Proteins near APEX2-SEC31A at ER exit sites in TECPR2-mutant human 293T cells [1-159 of 318]

SEC31A pairs with SEC13 to form the outer cage of the COPII coat around budding ER carriers. APEX2 fused to SEC31A biotinylates its neighbours in living cells, and the captured proteins are compared with those labelled by APEX2 alone. The cells carry a CRISPR-made truncation in TECPR2, the gene mutated in hereditary sensory and autonomic neuropathy 9.

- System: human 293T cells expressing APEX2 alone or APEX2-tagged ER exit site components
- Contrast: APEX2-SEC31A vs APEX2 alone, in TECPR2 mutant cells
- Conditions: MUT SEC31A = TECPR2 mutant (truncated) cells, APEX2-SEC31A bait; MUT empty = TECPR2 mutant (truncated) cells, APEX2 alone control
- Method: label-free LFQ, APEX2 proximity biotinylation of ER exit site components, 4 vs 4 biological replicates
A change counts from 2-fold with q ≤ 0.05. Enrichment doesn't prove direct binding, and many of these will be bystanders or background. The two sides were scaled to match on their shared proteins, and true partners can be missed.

Of 983 proteins compared, 318 were enriched.

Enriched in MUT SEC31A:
SEC31A (Protein transport protein Sec31A) [O94979]: 13000×; SEC16A (Protein transport protein Sec16A) [O15027]: 280×; SEC23A (Protein transport protein Sec23A) [Q15436]: 120×; SEC23B (Protein transport protein Sec23B) [Q15437]: 110×; MAP1B (Microtubule-associated protein 1B) [P46821]: 73×; SEC23IP (SEC23-interacting protein) [Q9Y6Y8]: 58×; USP9X (Ubiquitin carboxyl-terminal hydrolase 9X) [Q93008]: 57×; VCP (Transitional endoplasmic reticulum ATPase) [P55072]: 54×; ACTN4 (Alpha-actinin-4) [O43707]: 36×; IRS2 (Insulin receptor substrate 2) [Q9Y4H2]: 35×; ATXN2L (Ataxin-2-like protein) [Q8WWM7]: 35×; UPF1 (Regulator of nonsense transcripts 1) [Q92900]: 25×; USO1 (General vesicular transport factor p115) [O60763]: 23×; RANBP2 (E3 SUMO-protein ligase RanBP2) [P49792]: 23×; CLTC (Clathrin heavy chain 1) [Q00610]: 22×; FLNB (Filamin-B) [O75369]: 21×; ANXA7 (Annexin A7) [P20073]: 21×; EIF3A (Eukaryotic translation initiation factor 3 subunit A) [Q14152]: 20×; EIF3C/EIF3CL (Eukaryotic translation initiation factor 3 subunit C) [Q99613]: 19×; SEC24C (Protein transport protein Sec24C) [P53992]: 18×; CKAP5 (Cytoskeleton-associated protein 5) [Q14008]: 18×; ESYT1 (Extended synaptotagmin-1) [Q9BSJ8]: 17×; PRRC2A (Protein PRRC2A) [P48634]: 16×; SEC24A (Protein transport protein Sec24A) [O95486]: 16×; ANXA11 (Annexin A11) [P50995]: 16×; IQGAP1 (Ras GTPase-activating-like protein IQGAP1) [P46940]: 16×; SEC24B (Protein transport protein Sec24B) [O95487]: 15×.
PRRC2C (Protein PRRC2C) [Q9Y520]: 15×; AFDN (Afadin) [P55196]: 15×; DYNC1H1 (Cytoplasmic dynein 1 heavy chain 1) [Q14204]: 13×; FKBP4 (Peptidyl-prolyl cis-trans isomerase FKBP4) [Q02790]: 13×; GOLGA2 (Golgin subfamily A member 2) [Q08379]: 13×; IRS4 (Insulin receptor substrate 4) [O14654]: 13×; GOLGB1 (Golgin subfamily B member 1) [Q14789]: 13×; EPB41L2 (Band 4.1-like protein 2) [O43491]: 12×; EIF4G1 (Eukaryotic translation initiation factor 4 gamma 1) [E9PGM1]: 12×; SPTAN1 (Spectrin alpha chain, non-erythrocytic 1) [Q13813]: 12×; HUWE1 (E3 ubiquitin-protein ligase HUWE1) [Q7Z6Z7]: 12×; ST13/ST13P5/ST13P4 (Hsc70-interacting protein) [P50502]: 11×; UBAP2L (Ubiquitin-associated protein 2-like) [Q14157]: 11×; EIF3B (Eukaryotic translation initiation factor 3 subunit B) [P55884]: 10×; ITPR3 (Inositol 1,4,5-trisphosphate-gated calcium channel ITPR3) [Q14573]: 10×; EIF4G3 (Eukaryotic translation initiation factor 4 gamma 3) [O43432]: 9.4×; IPO5 (Importin-5) [O00410]: 9.1×; SPART (Spartin) [Q8N0X7]: 8.9×; IPO7 (Importin-7) [O95373]: 8.8×; FAM120A (Constitutive coactivator of PPAR-gamma-like protein 1) [Q9NZB2]: 8.7×; EDC4 (Enhancer of mRNA-decapping protein 4) [Q6P2E9]: 8.6×; CANX (Calnexin) [P27824]: 8.3×; EEF1D (Elongation factor 1-delta) [P29692]: 8.1×; RTN4 (Reticulon-4) [Q9NQC3]: 8×; IARS1 (Isoleucine--tRNA ligase, cytoplasmic) [P41252]: 7.9×; TLN1 (Talin-1) [Q9Y490]: 7.2×; SPTBN1 (Spectrin beta chain, non-erythrocytic 1) [Q01082]: 7×.
SMN1 (Survival motor neuron protein) [Q16637]: 6.9×; CAD (Multifunctional protein CAD) [P27708]: 6.6×; AIMP2 (Aminoacyl tRNA synthase complex-interacting multifunctional protein 2) [Q13155]: 6.6×; MDN1 (Midasin) [Q9NU22]: 6.5×; TRIP12 (E3 ubiquitin-protein ligase TRIP12) [Q14669]: 6.5×; CTNND1 (Catenin delta-1) [O60716]: 6.5×; MIA3 (Transport and Golgi organization protein 1 homolog) [Q5JRA6]: 6.5×; IMPDH2 (Inosine-5'-monophosphate dehydrogenase 2) [P12268]: 6.5×; COPA (Coatomer subunit alpha) [P53621]: 6.3×; RIF1 (Telomere-associated protein RIF1) [Q5UIP0]: 6.2×; PSMC4 (26S proteasome regulatory subunit 6B) [P43686]: 6.1×; SMC2 (Structural maintenance of chromosomes protein 2) [O95347]: 6.1×; ESYT2 (Extended synaptotagmin-2) [A0FGR8]: 6.1×; EPB41L3 (Erythrocyte membrane protein band 4.1 like 3) [A8K968]: 6×; RARS1 (Arginine--tRNA ligase, cytoplasmic) [P54136]: 6×; GCN1 (Stalled ribosome sensor GCN1) [Q92616]: 6×; PRMT1 (Protein arginine N-methyltransferase 1) [Q99873]: 5.9×; FHL1 (Four and a half LIM domains protein 1) [Q13642]: 5.9×; BAG2 (BAG family molecular chaperone regulator 2) [O95816]: 5.8×; EIF3I (Eukaryotic translation initiation factor 3 subunit I) [Q13347]: 5.7×; EIF3E (Eukaryotic translation initiation factor 3 subunit E) [P60228]: 5.7×; LARS1 (Leucine--tRNA ligase, cytoplasmic) [Q9P2J5]: 5.7×; CAPRIN1 (Caprin-1) [Q14444]: 5.7×; ACBD3 (Golgi resident protein GCP60) [Q9H3P7]: 5.6×; AGAP3 (Arf-GAP with GTPase, ANK repeat and PH domain-containing protein 3) [Q96P47]: 5.6×.

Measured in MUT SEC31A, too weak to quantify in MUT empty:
AKAP12 (A-kinase anchor protein 12) [Q02952]: 4/4 replicates; TFG (Protein TFG) [Q92734]: 4/4 replicates; EIF3L (Eukaryotic translation initiation factor 3 subunit L) [Q9Y262]: 4/4 replicates; CEP170 (Centrosomal protein of 170 kDa) [Q5SW79]: 4/4 replicates; HGS (Hepatocyte growth factor-regulated tyrosine kinase substrate) [O14964]: 4/4 replicates; AKAP13 (A-kinase anchor protein 13) [Q12802]: 4/4 replicates; TJP2 (Tight junction protein 2) [Q9UDY2]: 4/4 replicates; GIT1 (ARF GTPase-activating protein GIT1) [Q9Y2X7]: 4/4 replicates; AKAP1 (A-kinase anchor protein 1, mitochondrial) [Q92667]: 4/4 replicates; DIAPH1 (Protein diaphanous homolog 1) [O60610]: 4/4 replicates; LASP1 (LIM and SH3 domain protein 1) [Q14847]: 4/4 replicates; SPAG9 (C-Jun-amino-terminal kinase-interacting protein 4) [O60271]: 4/4 replicates; EZR (Ezrin) [P15311]: 4/4 replicates; GOLGA5 (Golgin subfamily A member 5) [Q8TBA6]: 4/4 replicates; USP10 (Ubiquitin carboxyl-terminal hydrolase 10) [Q14694]: 4/4 replicates; GAPVD1 (GTPase-activating protein and VPS9 domain-containing protein 1) [F8W9S7]: 4/4 replicates; BIRC6 (Dual E2 ubiquitin-conjugating enzyme/E3 ubiquitin-protein ligase BIRC6) [Q9NR09]: 4/4 replicates; GOLGA3 (Golgin subfamily A member 3) [Q08378]: 4/4 replicates; HECTD1 (E3 ubiquitin-protein ligase HECTD1) [Q9ULT8]: 4/4 replicates; PRRC1 (Protein PRRC1) [Q96M27]: 4/4 replicates; TTK (Dual specificity protein kinase TTK) [P33981]: 4/4 replicates; RABEP1 (Rab GTPase-binding effector protein 1) [Q15276]: 4/4 replicates; MAPRE1 (Microtubule-associated protein RP/EB family member 1) [Q15691]: 4/4 replicates; KIF11 (Kinesin-like protein KIF11) [P52732]: 4/4 replicates; UBR4 (E3 ubiquitin-protein ligase UBR4) [Q5T4S7]: 4/4 replicates; STAM (Signal transducing adapter molecule 1) [Q92783]: 4/4 replicates.
SEC13 (Protein SEC13 homolog) [P55735]: 4/4 replicates; CRYBG1 (Beta/gamma crystallin domain-containing protein 1) [Q9Y4K1]: 4/4 replicates; PRRC2B (Protein PRRC2B) [Q5JSZ5]: 4/4 replicates; MYCBP2 (E3 ubiquitin-protein ligase MYCBP2) [O75592]: 4/4 replicates; MIA2 (Melanoma inhibitory activity protein 2) [Q96PC5]: 4/4 replicates; ZNRD2 (Protein ZNRD2) [O60232]: 4/4 replicates; WNK1 (Serine/threonine-protein kinase WNK1) [Q9H4A3]: 4/4 replicates; DHX36 (ATP-dependent DNA/RNA helicase DHX36) [Q9H2U1]: 4/4 replicates; PPP1R12A (Protein phosphatase 1 regulatory subunit 12A) [O14974]: 4/4 replicates; ZYX (Zyxin) [Q15942]: 4/4 replicates; DSG2 (Desmoglein-2) [Q14126]: 4/4 replicates; WDR6 (tRNA (34-2'-O)-methyltransferase regulator WDR6) [Q9NNW5]: 4/4 replicates; RAB7A (Ras-related protein Rab-7a) [P51149]: 4/4 replicates; STAU1 (Double-stranded RNA-binding protein Staufen homolog 1) [O95793]: 4/4 replicates; TNKS1BP1 (182 kDa tankyrase-1-binding protein) [Q9C0C2]: 4/4 replicates; INF2 (Inverted formin-2) [Q27J81]: 4/4 replicates; LAS1L (Ribosomal biogenesis protein LAS1L) [Q9Y4W2]: 4/4 replicates; PRKAR2A (cAMP-dependent protein kinase type II-alpha regulatory subunit) [P13861]: 4/4 replicates; COPB2 (Coatomer subunit beta') [P35606]: 4/4 replicates; CAST (Calpastatin) [P20810]: 4/4 replicates; UBE2O ((E3-independent) E2 ubiquitin-conjugating enzyme) [Q9C0C9]: 4/4 replicates; CLASP2 (CLIP-associating protein 1) [E7ERI8]: 4/4 replicates; ACTN1 (Alpha-actinin-1) [P12814]: 4/4 replicates; SYNGR2 (Synaptogyrin-2) [O43760]: 4/4 replicates; NT5DC1 (5'-nucleotidase domain-containing protein 1) [Q5TFE4]: 4/4 replicates; HMOX2 (Heme oxygenase 2) [P30519]: 4/4 replicates.
ANKHD1 (Ankyrin repeat and KH domain-containing protein 1) [Q8IWZ3]: 4/4 replicates; SHTN1 (Shootin-1) [A0MZ66]: 4/4 replicates; GIGYF2 (GRB10-interacting GYF protein 2) [Q6Y7W6]: 4/4 replicates; PTPN23 (Tyrosine-protein phosphatase non-receptor type 23) [Q9H3S7]: 4/4 replicates; SLC35E1 (Solute carrier family 35 member E1) [Q96K37]: 4/4 replicates; TACC3 (Transforming acidic coiled-coil-containing protein 3) [Q9Y6A5]: 4/4 replicates; LRBA (Lipopolysaccharide-responsive and beige-like anchor protein) [P50851]: 4/4 replicates; RELA (Transcription factor p65) [Q04206]: 4/4 replicates; ANK3 (Ankyrin-3) [Q12955]: 4/4 replicates; SEC24D (Protein transport protein Sec24D) [O94855]: 4/4 replicates; SPTLC2 (Serine palmitoyltransferase 2) [O15270]: 4/4 replicates; CAMK2D (Calcium/calmodulin-dependent protein kinase type II subunit delta) [Q13557]: 4/4 replicates; SPTLC1 (Serine palmitoyltransferase 1) [O15269]: 4/4 replicates; CLTA (Clathrin light chain A) [P09496]: 4/4 replicates; POLR2A (DNA-directed RNA polymerase II subunit RPB1) [P24928]: 4/4 replicates; ROCK2 (Rho-associated protein kinase 2) [O75116]: 4/4 replicates; EPS15L1 (Epidermal growth factor receptor substrate 15-like 1) [Q9UBC2]: 4/4 replicates; USP47 (Ubiquitin carboxyl-terminal hydrolase 47) [Q96K76]: 4/4 replicates; KLC1 (Kinesin light chain 1) [Q07866]: 4/4 replicates; GDI2 (Rab GDP dissociation inhibitor beta) [P50395]: 4/4 replicates; GBF1 (Golgi-specific brefeldin A-resistance guanine nucleotide exchange factor 1) [Q92538]: 4/4 replicates; ZFPL1 (Zinc finger protein-like 1) [O95159]: 4/4 replicates; FAM98A (Protein FAM98A) [Q8NCA5]: 4/4 replicates; TMF1 (TATA element modulatory factor) [P82094]: 4/4 replicates; UTRN (Utrophin) [P46939]: 4/4 replicates; YTHDF1 (YTH domain-containing family protein 1) [Q9BYJ9]: 4/4 replicates.
MON2 (Protein MON2 homolog) [Q7Z3U7]: 4/4 replicates; YWHAG (14-3-3 protein gamma) [P61981]: 4/4 replicates.

The inner coat (SEC23A, SEC23B, SEC24A–C), the scaffold SEC16A, SEC23IP and TFG dominate the enriched set. The tether USO1 and clathrin heavy and light chains suggest labelling extends to nearby post-ER membranes.